## CoA 18:2

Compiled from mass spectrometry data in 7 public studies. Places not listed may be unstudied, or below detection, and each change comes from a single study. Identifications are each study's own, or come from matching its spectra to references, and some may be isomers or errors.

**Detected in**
* liver (Mus musculus); 2 studies
* platelets (Homo sapiens); 1 study
* OVCAR-8 cells (Homo sapiens); 1 study
* NCI/ADR-RES cells (Homo sapiens); 1 study
* red blood cells (Mus musculus); 1 study
* heart (Mus musculus); 1 study
* kidney (Mus musculus); 1 study
* duodenum (Mus musculus); 1 study
* brain (Mus musculus); 1 study
* blood CD8+ T cells (Mus musculus); 1 study
* spleen and lymph node CD8+ T cells (Mus musculus); 1 study
* peripheral blood mononuclear cells (Mus musculus); 1 study
* liver macrophages (Mus musculus); 1 study
* spleen (Mus musculus); 1 study
* heart (Rattus norvegicus); 1 study
* liver (Rattus norvegicus); 1 study

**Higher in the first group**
* liver of aged mice vs liver of aged C57BL/6 mice | beta-thalassemia model vs wild type | 2.2× (n=9)
* donated human platelet concentrates in plasma | 4 °C with agitation vs 22 °C with agitation, day 14 of storage | 1.6× (n=8)
* donated human platelet concentrates in plasma | 4 °C without agitation vs 22 °C with agitation, day 14 of storage | 1.5× (n=8)
* spleen of aged C57BL/6 mice | Berkeley sickle cell disease model vs wild type | 2.1× (n=8)

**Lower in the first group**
* red blood cells of mice | 8 Gy irradiation vs not irradiated, after saline infusion | 1.5× (n=4)
* red blood cells of mice | 10 Gy irradiation vs not irradiated, after saline infusion | 2.2× (n=4)